Title: C1galt1c1 C1GALT1-specific chaperone 1 in Rattus norvegicus

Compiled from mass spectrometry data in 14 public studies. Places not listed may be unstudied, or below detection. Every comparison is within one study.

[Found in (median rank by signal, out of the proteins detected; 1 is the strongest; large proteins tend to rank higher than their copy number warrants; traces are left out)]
- INS-1E cells [rank 3000 of 10000 (1 study)]
- kidney tubules [rank 2300 of 5900 (1 study)]
- INS-1 832/13 cells [rank 1800 of 3200 (1 study)]
- glomerulus [rank 2700 of 6200 (1 study)]
- submandibular gland [rank 2400 of 4700 (1 study)]
- kidney [rank 3600 of 7600 (2 studies, 3400 to 3800)]
- bone marrow mesenchymal stromal cells [rank 4500 of 7300 (1 study)]
- cultured neuronal cells [rank 4100 of 6300 (1 study)]
- neurointermediate lobe of pituitary [rank 4600 of 7400 (2 studies, 4300 to 4900)]

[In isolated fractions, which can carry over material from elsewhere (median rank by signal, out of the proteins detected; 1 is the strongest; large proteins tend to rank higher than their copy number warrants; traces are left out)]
- INS-1E cells, membranes [rank 1500 of 9300 (1 study)]
- L6 myoblasts, membranes [rank 1500 of 6200 (1 study)]
- INS-1E cells, nucleus [rank 1800 of 9300 (1 study)]

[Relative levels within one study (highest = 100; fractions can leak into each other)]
- fractions of INS-1E cells: nucleus 100, membranes 96, whole 40, cytoplasm 2

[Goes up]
- angiotumoroid (tumor cells plus microvascular fragments) vs microvascular fragment spheroid — angiotumoroids of primary rat breast tumor cells co-cultured with adipose-derived microvascular fragments in low-attachment culture vs spheroids of rat adipose-derived microvascular fragments grown in low-attachment culture — 1.6-fold (n=4)

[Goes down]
- 3 days of differentiation vs undifferentiated myoblasts — membrane-enriched fraction of rat L6 myoblast cell line differentiated into myotubes — 1.7-fold (n=3)
- 7-day myotubes vs undifferentiated myoblasts — membrane-enriched fraction of rat L6 myoblast cell line differentiated into myotubes — 2.6-fold (n=3)
- iE-DAP (24 h) vs untreated — rat alveolar macrophage NR8383 cells — 1.7-fold (n=4)

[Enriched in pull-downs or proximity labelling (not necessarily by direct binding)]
- UV crosslinking vs no UV, after pacSph labelling — streptavidin pull-downs of pacSph-labelled sphingolipid-protein complexes from Sgpl1-knockout rat Ins1E cells — 5.2-fold (n=4, technical repeats)

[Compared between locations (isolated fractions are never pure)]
- cytoplasm vs total lysate — Rattus norvegicus INS-1E cells — 22-fold lower (n=3)
- membrane fraction vs total lysate — Rattus norvegicus INS-1E cells — 1.9-fold higher (n=3)
- nucleus vs total lysate — Rattus norvegicus INS-1E cells — 2.2-fold higher (n=3)